**CDC24 (Cell division control protein 24), Saccharomyces cerevisiae**

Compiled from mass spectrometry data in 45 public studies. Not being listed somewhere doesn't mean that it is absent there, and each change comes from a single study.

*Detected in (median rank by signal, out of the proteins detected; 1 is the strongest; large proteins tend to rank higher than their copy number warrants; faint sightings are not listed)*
* cultured cells | no. 1900 of 3800 (39 studies, middle half 1500 to 2300)

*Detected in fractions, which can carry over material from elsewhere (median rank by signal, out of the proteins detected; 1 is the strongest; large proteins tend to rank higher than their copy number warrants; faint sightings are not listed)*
* cultured cells, chromatin | no. 910 of 4300 (2 studies, 650 to 1200)
* cultured cells, crude membranes | no. 1000 of 3500 (1 study)

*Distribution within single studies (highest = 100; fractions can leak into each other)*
* fractions of cultured cells: ER membranes, Rtn1 immunoisolation 100, crude membranes 53, carbonate-washed membranes 41, whole 33
* fractions of cultured cells: 78,000 g pellet 100, 12,000 g pellet 93, 24,000 g pellet 88, 6,000 g pellet 81, down to cytosol 29

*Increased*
* Saccharomyces cerevisiae cells | Hsf1 depletion with Msn2/Msn4 deletion vs wild type, at 37 °C for 60 min | 1.9x (n=3)
* Saccharomyces cerevisiae anchor-away strain cells | 42 °C for 30 min vs 25 °C, Hsf1-depleted Msn2/4-deleted cells | 1.8x (n=3)

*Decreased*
* chromatin fraction of alpha-factor G1-arrested Saccharomyces cerevisiae cells | Zeocin vs untreated, in wild-type cells | 1.7x (n=3)
* clarified lysate of Saccharomyces cerevisiae BY4742 cells from log-phase culture | desiccated and rehydrated soluble fraction vs total lysate | 1.6x (n=3)

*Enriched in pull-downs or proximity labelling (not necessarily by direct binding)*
* anti-FLAG pull-downs from Saccharomyces cerevisiae cells | Taf2-Flag pull-down vs untagged strain | quantified only in Taf2 wild type (n=3)
* anti-FLAG pull-downs from Saccharomyces cerevisiae cells | Taf2ΔC1261-Flag pull-down vs untagged strain | quantified only in Taf2 truncated (n=3)
* anti-V5 pull-downs of V5-Pdr3 from W303 yeast cells vs anti-V5 pull-downs from W303 yeast cells (no V5 tag control) | V5-Pdr3 pull-down vs untagged control, both under import stress | quantified only in import stress (n=2)

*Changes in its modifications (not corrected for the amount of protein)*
* S100 phosphorylation (P11433): Saccharomyces cerevisiae cells grown in SD medium | 8 days of starvation vs exponential growth, both untreated | quantified only in exponential untreated (n=3)
* S100 phosphorylation (P11433): Saccharomyces cerevisiae cells grown in SD medium | heat shock vs exponential growth, both untreated | 4.4x lower (n=3)
* S100 phosphorylation (P11433): Saccharomyces cerevisiae BY4741 cells | starvation vs exponential growth | 21x lower (n=2)
* S526 phosphorylation (P11433): Saccharomyces cerevisiae cells grown in synthetic dextrose complete medium | rim15 deletion vs wild type, both treated with rapamycin for 1 h | 3.3x lower (n=3)
* S528 phosphorylation (P11433): Saccharomyces cerevisiae wild-type cells grown in synthetic dextrose complete medium | nitrogen starvation vs exponential growth, wild type | 1.8x lower (n=6)
* S528 phosphorylation (P11433): Saccharomyces cerevisiae BY4741 cells | starvation vs exponential growth | 2.7x higher (n=2)
* S529 phosphorylation (P11433): Saccharomyces cerevisiae wild-type cells grown in synthetic dextrose complete medium | nitrogen starvation vs exponential growth, wild type | 1.7x lower (n=6)
* S684 phosphorylation (P11433): Saccharomyces cerevisiae wild-type cells grown in synthetic dextrose complete medium | nitrogen starvation vs exponential growth, wild type | 1.6x lower (n=6)
* S687 phosphorylation (P11433): Saccharomyces cerevisiae wild-type cells grown in synthetic dextrose complete medium | nitrogen starvation vs exponential growth, wild type | 1.6x lower (n=6)
* S697 phosphorylation (P11433): Saccharomyces cerevisiae wild-type cells grown in synthetic dextrose complete medium | nitrogen starvation vs exponential growth, wild type | 1.9x higher (n=6)
* S729 phosphorylation (P11433): Saccharomyces cerevisiae cells grown in SD medium | heat shock vs exponential growth, both untreated | 7.4x lower (n=3)
* S739 phosphorylation (P11433): Saccharomyces cerevisiae BY4741 cells | starvation vs exponential growth | 3.7x lower (n=2)
* S741 phosphorylation (P11433): Saccharomyces cerevisiae cells grown in SD medium | 8 days of starvation vs exponential growth, both untreated | 3.4x lower (n=3)
* S744 phosphorylation (P11433): Saccharomyces cerevisiae cells grown in synthetic dextrose complete medium | rapamycin for 1 h vs untreated, in npr1 deletion cells | 1.7x higher (n=3)
* S803 phosphorylation (P11433): Saccharomyces cerevisiae cells grown in SD medium | 8 days of starvation vs exponential growth, both untreated | 6.6x higher (n=3)
* S803 phosphorylation (P11433): Saccharomyces cerevisiae cells grown in SD medium | heat shock vs exponential growth, both untreated | 2.9x higher (n=3)
* S9 phosphorylation (P11433): Saccharomyces cerevisiae cells grown in SD medium | 8 days of starvation vs exponential growth, both untreated | 3.4x higher (n=3)
* S9 phosphorylation (P11433): Saccharomyces cerevisiae wild-type cells grown in synthetic dextrose complete medium | nitrogen starvation vs exponential growth, wild type | 3.6x lower (n=6)
* T106 phosphorylation (P11433): Saccharomyces cerevisiae cells grown in synthetic dextrose complete medium | rapamycin for 1 h vs untreated, in npr1 deletion cells | 1.5x higher (n=3)
* T704 phosphorylation (P11433): Saccharomyces cerevisiae wild-type cells grown in synthetic dextrose complete medium | nitrogen starvation vs exponential growth, wild type | 1.9x lower (n=6)
* T805 phosphorylation (P11433): Saccharomyces cerevisiae cells grown in synthetic dextrose complete medium | rim15 deletion vs wild type, both treated with rapamycin for 1 h | 2.6x higher (n=3)